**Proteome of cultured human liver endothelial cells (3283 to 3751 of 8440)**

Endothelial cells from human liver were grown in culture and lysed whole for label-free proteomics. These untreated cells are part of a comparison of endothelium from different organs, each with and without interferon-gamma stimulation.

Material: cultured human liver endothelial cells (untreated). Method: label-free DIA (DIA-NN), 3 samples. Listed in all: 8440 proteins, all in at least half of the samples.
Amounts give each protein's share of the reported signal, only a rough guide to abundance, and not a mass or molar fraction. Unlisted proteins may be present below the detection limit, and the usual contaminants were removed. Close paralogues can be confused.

MRPL4 (Large ribosomal subunit protein uL4m): 26 ppm; ABHD11 (sn-1-specific diacylglycerol lipase ABHD11): 26 ppm; SMARCD2 (SWI/SNF-related matrix-associated actin-dependent regulator of chromatin subfamily D member 2): 26 ppm; MAP2K4 (Dual specificity mitogen-activated protein kinase kinase 4): 26 ppm; MRI1 (Methylthioribose-1-phosphate isomerase): 26 ppm; ECD (Protein ecdysoneless homolog): 26 ppm; HIKESHI (Protein Hikeshi): 26 ppm; LRRFIP2 (Leucine-rich repeat flightless-interacting protein 2): 26 ppm; MAN1A1 (Mannosyl-oligosaccharide 1,2-alpha-mannosidase IA): 26 ppm; RRAGA (Ras-related GTP-binding protein A): 26 ppm; JAG2 (Protein jagged-2): 26 ppm; BET1 (BET1 homolog): 26 ppm; FKBP7 (Peptidyl-prolyl cis-trans isomerase FKBP7): 26 ppm; SERF2 (Small EDRK-rich factor 2): 26 ppm; SCRIB (Protein scribble homolog): 26 ppm; ANKS1A (Ankyrin repeat and SAM domain-containing protein 1A): 26 ppm; RHOJ (Rho-related GTP-binding protein RhoJ): 26 ppm; IFIT5 (Interferon-induced protein with tetratricopeptide repeats 5): 26 ppm; RAB9A (Ras-related protein Rab-9A): 26 ppm; SLC37A3 (Sugar phosphate exchanger 3): 26 ppm; DHX37 (Probable ATP-dependent RNA helicase DHX37): 26 ppm; ABCB8 (Mitochondrial potassium channel ATP-binding subunit): 26 ppm; YTHDF3 (YTH domain-containing family protein 3): 26 ppm; CBL (E3 ubiquitin-protein ligase CBL): 26 ppm; CEBPZ (CCAAT/enhancer-binding protein zeta): 26 ppm; AAAS (Aladin): 26 ppm.
TMEM120A (Transmembrane protein 120A): 26 ppm; IAH1 (Isoamyl acetate-hydrolyzing esterase 1 homolog): 26 ppm; SHROOM4 (Protein Shroom4): 26 ppm; TRIM21 (E3 ubiquitin-protein ligase TRIM21): 26 ppm; GMPR (GMP reductase 1): 26 ppm; WDR37 (WD repeat-containing protein 37): 26 ppm; POLDIP2 (Polymerase delta-interacting protein 2): 25 ppm; B4GALT7 (Beta-1,4-galactosyltransferase 7): 25 ppm; FLAD1 (FAD synthase): 25 ppm; RHOT1 (Mitochondrial Rho GTPase 1): 25 ppm; COG1 (Conserved oligomeric Golgi complex subunit 1): 25 ppm; ACSS2 (Acetyl-coenzyme A synthetase, cytoplasmic): 25 ppm; MGLL (Monoglyceride lipase): 25 ppm; ROCK1 (Rho-associated protein kinase 1): 25 ppm; REPS1 (RalBP1-associated Eps domain-containing protein 1): 25 ppm; MYO9B (Unconventional myosin-IXb): 25 ppm; OAS3 (2'-5'-oligoadenylate synthase 3): 25 ppm; SAP30BP (SAP30-binding protein): 25 ppm; CBLB (E3 ubiquitin-protein ligase CBL-B): 25 ppm; SLC7A5 (Large neutral amino acids transporter small subunit 1): 25 ppm; NAA25 (N-alpha-acetyltransferase 25, NatB auxiliary subunit): 25 ppm; MT-ND5 (NADH-ubiquinone oxidoreductase chain 5): 25 ppm; COG2 (Conserved oligomeric Golgi complex subunit 2): 25 ppm; YIPF3 (Protein YIPF3): 25 ppm; VCAN (Versican core protein): 25 ppm; ITPR2 (Inositol 1,4,5-trisphosphate-gated calcium channel ITPR2): 25 ppm.
KDM3B (Lysine-specific demethylase 3B): 25 ppm; RABL6 (Rab-like protein 6): 25 ppm; NFAT5 (Nuclear factor of activated T-cells 5): 25 ppm; FAM120B (Constitutive coactivator of peroxisome proliferator-activated receptor gamma): 25 ppm; GOPC (Golgi-associated PDZ and coiled-coil motif-containing protein): 25 ppm; ASAP2 (Arf-GAP with SH3 domain, ANK repeat and PH domain-containing protein 2): 25 ppm; TSR1 (Pre-rRNA-processing protein TSR1 homolog): 25 ppm; SMTN (Smoothelin): 25 ppm; PCDH12 (Protocadherin-12): 25 ppm; CNOT9 (CCR4-NOT transcription complex subunit 9): 25 ppm; NT5C2 (Cytosolic purine 5'-nucleotidase): 25 ppm; IRF3 (Interferon regulatory factor 3): 25 ppm; PWP2 (Periodic tryptophan protein 2 homolog): 25 ppm; COASY (Bifunctional coenzyme A synthase): 25 ppm; ARMC10 (Armadillo repeat-containing protein 10): 25 ppm; SDAD1 (Protein SDA1 homolog): 25 ppm; AUP1 (Lipid droplet-regulating VLDL assembly factor AUP1): 25 ppm; SMARCC2 (SWI/SNF complex subunit SMARCC2): 25 ppm; MRPS27 (Small ribosomal subunit protein mS27): 25 ppm; ZNF638 (Zinc finger protein 638): 25 ppm; LGALS8 (Galectin-8): 25 ppm; ROMO1 (Reactive oxygen species modulator 1): 25 ppm; NAT14 (Probable N-acetyltransferase 14): 25 ppm; MVD (Diphosphomevalonate decarboxylase): 25 ppm; TIMM22 (Mitochondrial import inner membrane translocase subunit Tim22): 25 ppm; GTF2F1 (General transcription factor IIF subunit 1): 25 ppm.
NDUFAF4 (NADH dehydrogenase [ubiquinone] 1 alpha subcomplex assembly factor 4): 25 ppm; BCAM (Basal cell adhesion molecule): 25 ppm; PPP2CA (Serine/threonine-protein phosphatase 2A catalytic subunit alpha isoform): 25 ppm; FYTTD1 (UAP56-interacting factor): 25 ppm; SLC2A3 (Solute carrier family 2, facilitated glucose transporter member 3): 25 ppm; PIP4K2A (Phosphatidylinositol 5-phosphate 4-kinase type-2 alpha): 25 ppm; THOC2 (THO complex subunit 2): 25 ppm; ADO (2-aminoethanethiol dioxygenase): 25 ppm; MANSC1 (MANSC domain-containing protein 1): 25 ppm; AK5 (Adenylate kinase isoenzyme 5): 25 ppm; FBXO7 (F-box only protein 7): 25 ppm; MRPL44 (Large ribosomal subunit protein mL44): 25 ppm; SPTBN2 (Spectrin beta chain, non-erythrocytic 2): 25 ppm; LARP4B (La-related protein 4B): 25 ppm; SENP3 (Sentrin-specific protease 3): 25 ppm; MKRN2 (E3 ubiquitin-protein ligase makorin-2): 25 ppm; KIF3B (Kinesin-like protein KIF3B): 25 ppm; DCAF7 (DDB1- and CUL4-associated factor 7): 25 ppm; PPT2 (Lysosomal thioesterase PPT2): 25 ppm; AGPAT5 (1-acyl-sn-glycerol-3-phosphate acyltransferase epsilon): 25 ppm; NCOA1 (Nuclear receptor coactivator 1): 25 ppm; WDR44 (WD repeat-containing protein 44): 25 ppm; KRAS (GTPase KRas): 25 ppm; NBDY (Negative regulator of P-body association): 25 ppm; ARGLU1 (Arginine and glutamate-rich protein 1): 25 ppm; SCO1 (Protein SCO1 homolog, mitochondrial): 25 ppm.
TOR4A (Torsin-4A): 25 ppm; CFDP1 (Craniofacial development protein 1): 25 ppm; BAZ1B (Tyrosine-protein kinase BAZ1B): 25 ppm; GSTM2 (Glutathione S-transferase Mu 2): 25 ppm; RTL8C/RTL8A (Retrotransposon Gag-like protein 8C): 25 ppm; NTAN1 (Protein N-terminal asparagine amidohydrolase): 25 ppm; IQGAP2 (Ras GTPase-activating-like protein IQGAP2): 25 ppm; NOTCH1 (Neurogenic locus notch homolog protein 1): 25 ppm; VWA5A (von Willebrand factor A domain-containing protein 5A): 25 ppm; PSMG2 (Proteasome assembly chaperone 2): 25 ppm; TMEM65 (Transmembrane protein 65): 25 ppm; COMMD3 (COMM domain-containing protein 3): 25 ppm; TBCE (Tubulin-specific chaperone E): 25 ppm; UBXN7 (UBX domain-containing protein 7): 24 ppm; TBL3 (Transducin beta-like protein 3): 24 ppm; LAS1L (Ribosomal biogenesis protein LAS1L): 24 ppm; PIN4 (Peptidyl-prolyl cis-trans isomerase NIMA-interacting 4): 24 ppm; MXRA7 (Matrix-remodeling-associated protein 7): 24 ppm; GEMIN5 (Gem-associated protein 5): 24 ppm; THOC1 (THO complex subunit 1): 24 ppm; FKBP15 (FK506-binding protein 15): 24 ppm; SDHC (Succinate dehydrogenase cytochrome b560 subunit, mitochondrial): 24 ppm; ISG15 (Ubiquitin-like protein ISG15): 24 ppm; SDF2 (Stromal cell-derived factor 2): 24 ppm; LANCL2 (LanC-like protein 2): 24 ppm; RBM42 (RNA-binding protein 42): 24 ppm.
TMEM192 (Transmembrane protein 192): 24 ppm; TMX2 (Thioredoxin-related transmembrane protein 2): 24 ppm; SUPV3L1 (ATP-dependent RNA helicase SUPV3L1, mitochondrial): 24 ppm; DHCR24 (Delta(24)-sterol reductase): 24 ppm; MTA1 (Metastasis-associated protein MTA1): 24 ppm; SLC12A4 (Solute carrier family 12 member 4): 24 ppm; PTK7 (Inactive tyrosine-protein kinase 7): 24 ppm; ARL6IP4 (ADP-ribosylation factor-like protein 6-interacting protein 4): 24 ppm; SEMA6B (Semaphorin-6B): 24 ppm; DDX24 (ATP-dependent RNA helicase DDX24): 24 ppm; TOR1AIP2 (Torsin-1A-interacting protein 2): 24 ppm; TNFAIP8L1 (Tumor necrosis factor alpha-induced protein 8-like protein 1): 24 ppm; NCAPD2 (Condensin complex subunit 1): 24 ppm; CLASP1 (CLIP-associating protein 1): 24 ppm; RAB4A (Ras-related protein Rab-4A): 24 ppm; CCDC9 (Coiled-coil domain-containing protein 9): 24 ppm; LRBA (Lipopolysaccharide-responsive and beige-like anchor protein): 24 ppm; TRRAP (Transformation/transcription domain-associated protein): 24 ppm; SELP (P-selectin): 24 ppm; NUDT19 (Acyl-coenzyme A diphosphatase NUDT19): 24 ppm; ERLEC1 (Endoplasmic reticulum lectin 1): 24 ppm; JCAD (Junctional cadherin 5-associated protein): 24 ppm; SETD7 (Histone-lysine N-methyltransferase SETD7): 24 ppm; KDR (Vascular endothelial growth factor receptor 2): 24 ppm; MFSD1 (Lysosomal dipeptide transporter MFSD1): 24 ppm; DNASE1L1 (Deoxyribonuclease-1-like 1): 24 ppm.
TUBGCP2 (Gamma-tubulin complex component 2): 24 ppm; BCL2L1 (Bcl-2-like protein 1): 24 ppm; GPC1 (Glypican-1): 24 ppm; CDK5 (Cyclin-dependent kinase 5): 24 ppm; DUSP12 (Dual specificity protein phosphatase 12): 24 ppm; ANKRD17 (Ankyrin repeat domain-containing protein 17): 24 ppm; STRN3 (Striatin-3): 24 ppm; LIMK1 (LIM domain kinase 1): 24 ppm; NUDCD3 (NudC domain-containing protein 3): 24 ppm; CDC123 (Translation initiation factor eIF2 assembly protein): 24 ppm; FTO (Alpha-ketoglutarate-dependent dioxygenase FTO): 24 ppm; MRPL3 (Large ribosomal subunit protein uL3m): 24 ppm; GRB10 (Growth factor receptor-bound protein 10): 24 ppm; IGF2 (Insulin-like growth factor 2): 24 ppm; DNAAF5 (Dynein axonemal assembly factor 5): 24 ppm; PI4KA (Phosphatidylinositol 4-kinase alpha): 24 ppm; CSTF2T (Cleavage stimulation factor subunit 2 tau variant): 24 ppm; RAD17 (Cell cycle checkpoint protein RAD17): 24 ppm; SCYL2 (SCY1-like protein 2): 24 ppm; MYD88 (Myeloid differentiation primary response protein MyD88): 24 ppm; PI4K2A (Phosphatidylinositol 4-kinase type 2-alpha): 24 ppm; UBE2O ((E3-independent) E2 ubiquitin-conjugating enzyme): 24 ppm; UBL4A (Ubiquitin-like protein 4A): 24 ppm; JAGN1 (Protein jagunal homolog 1): 24 ppm; LRCH3 (DISP complex protein LRCH3): 24 ppm; GPHN (Gephyrin): 24 ppm.
CBR3 (Carbonyl reductase [NADPH] 3): 24 ppm; NHERF2 (Na(+)/H(+) exchange regulatory cofactor NHE-RF2): 24 ppm; LARP4 (La-related protein 4): 24 ppm; FAM114A2 (Protein FAM114A2): 24 ppm; DDX47 (Probable ATP-dependent RNA helicase DDX47): 24 ppm; ZFYVE1 (Zinc finger FYVE domain-containing protein 1): 24 ppm; DDX56 (Probable ATP-dependent RNA helicase DDX56): 24 ppm; TEX10 (Testis-expressed protein 10): 24 ppm; TBCEL (Tubulin-specific chaperone cofactor E-like protein): 24 ppm; ALG1 (Chitobiosyldiphosphodolichol beta-mannosyltransferase): 24 ppm; CHMP2B (Charged multivesicular body protein 2b): 24 ppm; PDCL (Phosducin-like protein): 24 ppm; ACAP2 (Arf-GAP with coiled-coil, ANK repeat and PH domain-containing protein 2): 24 ppm; CASP1 (Caspase-1): 24 ppm; FUT11 (GDP-fucose protein O-fucosyltransferase 4): 24 ppm; MOB2 (MOB kinase activator 2): 24 ppm; UBAP1 (Ubiquitin-associated protein 1): 24 ppm; NRBP2 (Nuclear receptor-binding protein 2): 24 ppm; IKBKG (NF-kappa-B essential modulator): 24 ppm; USP15 (Ubiquitin carboxyl-terminal hydrolase 15): 23 ppm; XPO5 (Exportin-5): 23 ppm; EIF2D (Eukaryotic translation initiation factor 2D): 23 ppm; AHCYL2 (Adenosylhomocysteinase 3): 23 ppm; LAMTOR4 (Ragulator complex protein LAMTOR4): 23 ppm; GPD1L (Glycerol-3-phosphate dehydrogenase 1-like protein): 23 ppm; WIPF1 (WAS/WASL-interacting protein family member 1): 23 ppm.
SARS2 (Serine--tRNA ligase, mitochondrial): 23 ppm; HACL1 (2-hydroxyacyl-CoA lyase 1): 23 ppm; HDDC3 (Guanosine-3',5'-bis(diphosphate) 3'-pyrophosphohydrolase MESH1): 23 ppm; STAT6 (Signal transducer and activator of transcription 6): 23 ppm; CPSF1 (Cleavage and polyadenylation specificity factor subunit 1): 23 ppm; TRAK1 (Trafficking kinesin-binding protein 1): 23 ppm; CD2BP2 (CD2 antigen cytoplasmic tail-binding protein 2): 23 ppm; TPMT (Thiopurine S-methyltransferase): 23 ppm; AFAP1L1 (Actin filament-associated protein 1-like 1): 23 ppm; POLR1C (DNA-directed RNA polymerases I and III subunit RPAC1): 23 ppm; LRCH1 (Leucine-rich repeat and calponin homology domain-containing protein 1): 23 ppm; DCXR (L-xylulose reductase): 23 ppm; GLA (Alpha-galactosidase A): 23 ppm; MAK16 (Protein MAK16 homolog): 23 ppm; DDX39A (ATP-dependent RNA helicase DDX39A): 23 ppm; ZPR1 (Zinc finger protein ZPR1): 23 ppm; WDR33 (pre-mRNA 3' end processing protein WDR33): 23 ppm; TRIP13 (Pachytene checkpoint protein 2 homolog): 23 ppm; NCK2 (Cytoplasmic protein NCK2): 23 ppm; PUM3 (Pumilio homolog 3): 23 ppm; RPRD1B (Regulation of nuclear pre-mRNA domain-containing protein 1B): 23 ppm; GGT5 (Glutathione hydrolase 5 proenzyme): 23 ppm; MRPL49 (Large ribosomal subunit protein mL49): 23 ppm; NELFCD (Negative elongation factor C/D): 23 ppm; MSH6 (DNA mismatch repair protein Msh6): 23 ppm; RPS6KB1 (Ribosomal protein S6 kinase beta-1): 23 ppm.
RAB29 (Ras-related protein Rab-7L1): 23 ppm; SPG21 (Maspardin): 23 ppm; NMD3 (60S ribosomal export protein NMD3): 23 ppm; ZC3H7B (Zinc finger CCCH domain-containing protein 7B): 23 ppm; NDUFC1 (NADH dehydrogenase [ubiquinone] 1 subunit C1, mitochondrial): 23 ppm; RSRC2 (Arginine/serine-rich coiled-coil protein 2): 23 ppm; ZC3H14 (Zinc finger CCCH domain-containing protein 14): 23 ppm; NOL4L (Nucleolar protein 4-like): 23 ppm; CLUH (Clustered mitochondria protein homolog): 23 ppm; CWF19L1 (CWF19-like protein 1): 23 ppm; INTS10 (Integrator complex subunit 10): 23 ppm; OXA1L (Mitochondrial inner membrane protein OXA1L): 23 ppm; CD46 (Membrane cofactor protein): 23 ppm; PYGM (Glycogen phosphorylase, muscle form): 23 ppm; POLR1D (DNA-directed RNA polymerases I and III subunit RPAC2): 23 ppm; PAXX (Protein PAXX): 23 ppm; LNPK (Endoplasmic reticulum junction formation protein lunapark): 23 ppm; SNX17 (Sorting nexin-17): 23 ppm; ACY1 (Aminoacylase-1): 23 ppm; MRPL18 (Large ribosomal subunit protein uL18m): 23 ppm; LCLAT1 (Lysocardiolipin acyltransferase 1): 23 ppm; MMUT (Methylmalonyl-CoA mutase, mitochondrial): 23 ppm; MTMR9 (Myotubularin-related protein 9): 23 ppm; NUDCD2 (NudC domain-containing protein 2): 23 ppm; RPS4Y2 (Small ribosomal subunit protein eS4, Y isoform 2): 23 ppm; SNRNP27 (U4/U6.U5 small nuclear ribonucleoprotein 27 kDa protein): 23 ppm.
SPG11 (Spatacsin): 23 ppm; FLT1 (Vascular endothelial growth factor receptor 1): 23 ppm; RDH13 (Retinol dehydrogenase 13): 23 ppm; SMPD4 (Sphingomyelin phosphodiesterase 4): 23 ppm; PHLDB1 (Pleckstrin homology-like domain family B member 1): 23 ppm; PIP4P1 (Type 1 phosphatidylinositol 4,5-bisphosphate 4-phosphatase): 23 ppm; GCLC (Glutamate--cysteine ligase catalytic subunit): 23 ppm; PREB (Guanine nucleotide-exchange factor SEC12): 22 ppm; LARS2 (Leucine--tRNA ligase, mitochondrial): 22 ppm; CSTF1 (Cleavage stimulation factor subunit 1): 22 ppm; FOXO1 (Forkhead box protein O1): 22 ppm; GPR107 (Protein GPR107): 22 ppm; PHAF1 (Phagosome assembly factor 1): 22 ppm; HGH1 (Protein HGH1 homolog): 22 ppm; BROX (BRO1 domain-containing protein BROX): 22 ppm; DIP2A (Disco-interacting protein 2 homolog A): 22 ppm; BMP2K (BMP-2-inducible protein kinase): 22 ppm; RBM5 (RNA-binding protein 5): 22 ppm; MFF (Mitochondrial fission factor): 22 ppm; PPIL3 (Peptidyl-prolyl cis-trans isomerase-like 3): 22 ppm; HSPA14 (Heat shock 70 kDa protein 14): 22 ppm; SLC52A2 (Solute carrier family 52, riboflavin transporter, member 2): 22 ppm; GID8 (Glucose-induced degradation protein 8 homolog): 22 ppm; RABEP2 (Rab GTPase-binding effector protein 2): 22 ppm; C1orf52 (UPF0690 protein C1orf52): 22 ppm; AARSD1 (Alanyl-tRNA editing protein Aarsd1): 22 ppm.
LYSMD2 (LysM and putative peptidoglycan-binding domain-containing protein 2): 22 ppm; TIMM10 (Mitochondrial import inner membrane translocase subunit Tim10): 22 ppm; VPS45 (Vacuolar protein sorting-associated protein 45): 22 ppm; HSDL1 (Inactive hydroxysteroid dehydrogenase-like protein 1): 22 ppm; UPP1 (Uridine phosphorylase 1): 22 ppm; MRPS30 (Large ribosomal subunit protein mL65): 22 ppm; QSOX1 (Sulfhydryl oxidase 1): 22 ppm; EXOSC10 (Exosome complex component 10): 22 ppm; NID2 (Nidogen-2): 22 ppm; TSPAN14 (Tetraspanin-14): 22 ppm; ACOX1 (Peroxisomal acyl-coenzyme A oxidase 1): 22 ppm; MRPS12 (Small ribosomal subunit protein uS12m): 22 ppm; SMARCA4 (SWI/SNF-related matrix-associated actin-dependent regulator of chromatin subfamily A member 4): 22 ppm; PXMP2 (Peroxisomal membrane protein 2): 22 ppm; COX7A2L (Cytochrome c oxidase subunit 7A2-like, mitochondrial): 22 ppm; APOBEC3C (DNA dC->dU-editing enzyme APOBEC-3C): 22 ppm; DNAJC2 (DnaJ homolog subfamily C member 2): 22 ppm; SLTM (SAFB-like transcription modulator): 22 ppm; UBE2Q1 (Ubiquitin-conjugating enzyme E2 Q1): 22 ppm; MICALL1 (MICAL-like protein 1): 22 ppm; LUC7L (Putative RNA-binding protein Luc7-like 1): 22 ppm; HERC1 (Probable E3 ubiquitin-protein ligase HERC1): 22 ppm; ADISSP (Adipose-secreted signaling protein): 22 ppm; NOL6 (Nucleolar protein 6): 22 ppm; CLASP2 (CLIP-associating protein 2): 22 ppm; SNX18 (Sorting nexin-18): 22 ppm.
VIPAS39 (Spermatogenesis-defective protein 39 homolog): 22 ppm; MPHOSPH10 (U3 small nucleolar ribonucleoprotein protein MPP10): 22 ppm; IKBKB (Inhibitor of nuclear factor kappa-B kinase subunit beta): 22 ppm; USP24 (Ubiquitin carboxyl-terminal hydrolase 24): 22 ppm; TIMM23 (Mitochondrial import inner membrane translocase subunit Tim23): 22 ppm; ANKZF1 (tRNA endonuclease ANKZF1): 22 ppm; PYCR3 (Pyrroline-5-carboxylate reductase 3): 22 ppm; DCBLD2 (Discoidin, CUB and LCCL domain-containing protein 2): 22 ppm; CUL4A (Cullin-4A): 22 ppm; ZMIZ2/ZMIZ1 (Zinc finger MIZ domain-containing protein 2): 22 ppm; QRICH1 (Transcriptional regulator QRICH1): 22 ppm; PSMB9 (Proteasome subunit beta type-9): 22 ppm; PARN (Poly(A)-specific ribonuclease PARN): 22 ppm; INTS5 (Integrator complex subunit 5): 22 ppm; GIT2 (ARF GTPase-activating protein GIT2): 22 ppm; UBR5 (E3 ubiquitin-protein ligase UBR5): 22 ppm; SGTB (Small glutamine-rich tetratricopeptide repeat-containing protein beta): 22 ppm; MRPS35 (Small ribosomal subunit protein mS35): 22 ppm; ZNF579 (Zinc finger protein 579): 22 ppm; MRPL42 (Large ribosomal subunit protein mL42): 22 ppm; DECR2 (Peroxisomal 2,4-dienoyl-CoA reductase [(3E)-enoyl-CoA-producing]): 22 ppm; HS2ST1 (Heparan sulfate 2-O-sulfotransferase 1): 22 ppm; MBD2 (Methyl-CpG-binding domain protein 2): 22 ppm; KIF1C (Kinesin-like protein KIF1C): 22 ppm; NF2 (Merlin): 22 ppm; UBE2D2 (Ubiquitin-conjugating enzyme E2 D2): 22 ppm.
SIRT2 (NAD-dependent protein deacetylase sirtuin-2): 22 ppm; PDLIM2 (PDZ and LIM domain protein 2): 22 ppm; PLEKHF2 (Pleckstrin homology domain-containing family F member 2): 22 ppm; ZNF622 (Cytoplasmic 60S subunit biogenesis factor ZNF622): 22 ppm; MON2 (Protein MON2 homolog): 22 ppm; BACE2 (Beta-secretase 2): 22 ppm; DLGAP4 (Disks large-associated protein 4): 22 ppm; RBM15 (RNA-binding protein 15): 22 ppm; HLA-DPB1 (HLA class II histocompatibility antigen, DP beta 1 chain): 22 ppm; PRPF38B (Pre-mRNA-splicing factor 38B): 22 ppm; ITFG1 (T-cell immunomodulatory protein): 22 ppm; NMRAL1 (NmrA-like family domain-containing protein 1): 22 ppm; SLC7A1 (High affinity cationic amino acid transporter 1): 22 ppm; EPB41L1 (Band 4.1-like protein 1): 22 ppm; STRADA (STE20-related kinase adapter protein alpha): 22 ppm; UBQLN4 (Ubiquilin-4): 22 ppm; THOC6 (THO complex subunit 6): 22 ppm; LARP7 (La-related protein 7): 22 ppm; UTP20 (Small subunit processome component 20 homolog): 22 ppm; VPS33B (Vacuolar protein sorting-associated protein 33B): 22 ppm; ARMC9 (LisH domain-containing protein ARMC9): 22 ppm; HDAC7 (Histone deacetylase 7): 22 ppm; PRPS1 (Ribose-phosphate pyrophosphokinase 1): 22 ppm; RILPL1 (RILP-like protein 1): 22 ppm; POLR2G (DNA-directed RNA polymerase II subunit RPB7): 22 ppm; NCOA7 (Nuclear receptor coactivator 7): 22 ppm.
RGL2 (Ral guanine nucleotide dissociation stimulator-like 2): 22 ppm; PAM16 (Mitochondrial import inner membrane translocase subunit TIM16): 22 ppm; FLYWCH2 (FLYWCH family member 2): 22 ppm; BCCIP (BRCA2 and CDKN1A-interacting protein): 22 ppm; GTF3C5 (General transcription factor 3C polypeptide 5): 21 ppm; RAB3A (Ras-related protein Rab-3A): 21 ppm; PLXNA2 (Plexin-A2): 21 ppm; NOC3L (Nucleolar complex protein 3 homolog): 21 ppm; TUBGCP6 (Gamma-tubulin complex component 6): 21 ppm; CCNYL1 (Cyclin-Y-like protein 1): 21 ppm; PPP6R2 (Serine/threonine-protein phosphatase 6 regulatory subunit 2): 21 ppm; UBE4B (Ubiquitin conjugation factor E4 B): 21 ppm; CDA (Cytidine deaminase): 21 ppm; CORO2B (Coronin-2B): 21 ppm; EML1 (Echinoderm microtubule-associated protein-like 1): 21 ppm; PPP1R2 (Protein phosphatase inhibitor 2): 21 ppm; ATL2 (Atlastin-2): 21 ppm; BORCS5 (BLOC-1-related complex subunit 5): 21 ppm; TNFAIP3 (Tumor necrosis factor alpha-induced protein 3): 21 ppm; VCPIP1 (Deubiquitinating protein VCPIP1): 21 ppm; MAP1A (Microtubule-associated protein 1A): 21 ppm; PRP4K (Serine/threonine-protein kinase PRP4 homolog): 21 ppm; AKAP8L (A-kinase anchor protein 8-like): 21 ppm; SASH1 (SAM and SH3 domain-containing protein 1): 21 ppm; WDR48 (WD repeat-containing protein 48): 21 ppm; ATG5 (Autophagy protein 5): 21 ppm.
ELAPOR2 (Endosome/lysosome-associated apoptosis and autophagy regulator family member 2): 21 ppm; RELN (Reelin): 21 ppm; DIMT1 (Dimethyladenosine transferase): 21 ppm; NMT2 (Glycylpeptide N-tetradecanoyltransferase 2): 21 ppm; EIF1AY/EIF1AX (Eukaryotic translation initiation factor 1A, Y-chromosomal): 21 ppm; RBPMS (RNA-binding protein with multiple splicing): 21 ppm; GRAP (GRB2-related adapter protein): 21 ppm; TLE5 (TLE family member 5): 21 ppm; CDC27 (Cell division cycle protein 27 homolog): 21 ppm; MMAB (Corrinoid adenosyltransferase MMAB): 21 ppm; GADD45GIP1 (Large ribosomal subunit protein mL64): 21 ppm; GTF2F2 (General transcription factor IIF subunit 2): 21 ppm; PPOX (Protoporphyrinogen oxidase): 21 ppm; LRRC8C (Volume-regulated anion channel subunit LRRC8C): 21 ppm; PPP2R5A (Serine/threonine-protein phosphatase 2A 56 kDa regulatory subunit alpha isoform): 21 ppm; POLR1G (DNA-directed RNA polymerase I subunit RPA34): 21 ppm; FTL (Ferritin light chain): 21 ppm; SUPT6H (Transcription elongation factor SPT6): 21 ppm; PIH1D1 (PIH1 domain-containing protein 1): 21 ppm; SMIM20 (Small integral membrane protein 20): 21 ppm; ARHGEF10 (Rho guanine nucleotide exchange factor 10): 21 ppm; TRIM4 (E3 ubiquitin-protein ligase TRIM4): 21 ppm; GGA1 (ADP-ribosylation factor-binding protein GGA1): 21 ppm; NR2F2 (COUP transcription factor 2): 21 ppm; EEFSEC (Selenocysteine-specific elongation factor): 21 ppm; DCUN1D1 (DCN1-like protein 1): 21 ppm.
BCKDHA (2-oxoisovalerate dehydrogenase subunit alpha, mitochondrial): 21 ppm; UBA5 (Ubiquitin-like modifier-activating enzyme 5): 21 ppm; TCEAL4 (Transcription elongation factor A protein-like 4): 21 ppm; UTP4 (U3 small nucleolar RNA-associated protein 4 homolog): 21 ppm; PLIN2 (Perilipin-2): 21 ppm; ATP6V1F (V-type proton ATPase subunit F): 21 ppm; GATAD2A (Transcriptional repressor p66-alpha): 21 ppm; NOMO2 (BOS complex subunit NOMO2): 21 ppm; SPRYD7 (SPRY domain-containing protein 7): 21 ppm; SREK1 (Splicing regulatory glutamine/lysine-rich protein 1): 21 ppm; NTPCR (Cancer-related nucleoside-triphosphatase): 21 ppm; TAF2 (Transcription initiation factor TFIID subunit 2): 21 ppm; CDK2 (Cyclin-dependent kinase 2): 21 ppm; CDKN1A (Cyclin-dependent kinase inhibitor 1): 21 ppm; RAMAC (RNA guanine-N7 methyltransferase activating subunit): 21 ppm; DCUN1D3 (DCN1-like protein 3): 21 ppm; FER (Tyrosine-protein kinase Fer): 21 ppm; PELO (Protein pelota homolog): 21 ppm; SMARCB1 (SWI/SNF-related matrix-associated actin-dependent regulator of chromatin subfamily B member 1): 21 ppm; TRIM3 (Tripartite motif-containing protein 3): 21 ppm; MPG (DNA-3-methyladenine glycosylase): 21 ppm; OS9 (Protein OS-9): 21 ppm; GCC1 (GRIP and coiled-coil domain-containing protein 1): 21 ppm; UBXN6 (UBX domain-containing protein 6): 21 ppm; NFIC (Nuclear factor 1 C-type): 21 ppm; POLR1A (DNA-directed RNA polymerase I subunit RPA1): 21 ppm.
PIGK (GPI-anchor transamidase): 21 ppm; GTF2A1 (Transcription initiation factor IIA subunit 1): 21 ppm; ARMC8 (Armadillo repeat-containing protein 8): 21 ppm; EPB41 (Protein 4.1): 21 ppm; NELFE (Negative elongation factor E): 21 ppm; RETREG2 (Reticulophagy regulator 2): 21 ppm; SYNJ2 (Synaptojanin-2): 21 ppm; AVEN (Cell death regulator Aven): 21 ppm; GRK2 (Beta-adrenergic receptor kinase 1): 21 ppm; PHYKPL (5-phosphohydroxy-L-lysine phospho-lyase): 21 ppm; NCDN (Neurochondrin): 21 ppm; COMMD7 (COMM domain-containing protein 7): 21 ppm; COX20 (Cytochrome c oxidase assembly protein COX20, mitochondrial): 21 ppm; STAU2 (Double-stranded RNA-binding protein Staufen homolog 2): 21 ppm; PRPSAP2 (Phosphoribosyl pyrophosphate synthase-associated protein 2): 21 ppm; ST6GALNAC3 (Alpha-N-acetylgalactosaminide alpha-2,6-sialyltransferase 3): 21 ppm; MAGED1 (Melanoma-associated antigen D1): 20 ppm; CRBN (Protein cereblon): 20 ppm; GFPT2 (Glutamine--fructose-6-phosphate aminotransferase [isomerizing] 2): 20 ppm; PTBP3 (Polypyrimidine tract-binding protein 3): 20 ppm; CTSH (Pro-cathepsin H): 20 ppm; YTHDF1 (YTH domain-containing family protein 1): 20 ppm; LEMD3 (Inner nuclear membrane protein Man1): 20 ppm; GET1 (Guided entry of tail-anchored proteins factor 1): 20 ppm; BIRC6 (Dual E2 ubiquitin-conjugating enzyme/E3 ubiquitin-protein ligase BIRC6): 20 ppm; UTP14A (U3 small nucleolar RNA-associated protein 14 homolog A): 20 ppm.
PRPSAP1 (Phosphoribosyl pyrophosphate synthase-associated protein 1): 20 ppm.